## Trypanosoma cruzi Tc00.1047053507787.80 (Paraflagellar rod component)

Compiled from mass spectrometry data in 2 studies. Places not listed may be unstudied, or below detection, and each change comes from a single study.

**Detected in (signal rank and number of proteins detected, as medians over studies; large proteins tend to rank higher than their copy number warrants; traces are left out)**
- epimastigotes; #410 of 7500 (1 study)
- cultured cells; #480 of 3200 (1 study)
- trypomastigotes; #620 of 3400 (1 study)
- cultured cells (Trypanosoma cruzi with Rattus norvegicus); #930 of 3100 (1 study)
- amastigotes; #2000 of 4700 (1 study)

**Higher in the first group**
- metacyclic trypomastigotes vs epimastigotes — Trypanosoma cruzi Sylvio X10 metacyclic trypomastigotes purified from culture vs Trypanosoma cruzi Sylvio X10 epimastigotes from axenic culture — 11-fold (n=4)
- amastigotes vs epimastigotes — Trypanosoma cruzi Sylvio X10 amastigotes purified from infected H9-C2 cardiomyocyte cultures vs Trypanosoma cruzi Sylvio X10 epimastigotes from axenic culture — 5.1-fold (n=4)
- cell-derived trypomastigotes vs epimastigotes — Trypanosoma cruzi Sylvio X10 cell culture-derived trypomastigotes from infected H9-C2 cardiomyocyte cultures vs Trypanosoma cruzi Sylvio X10 epimastigotes from axenic culture — 9.9-fold (n=4)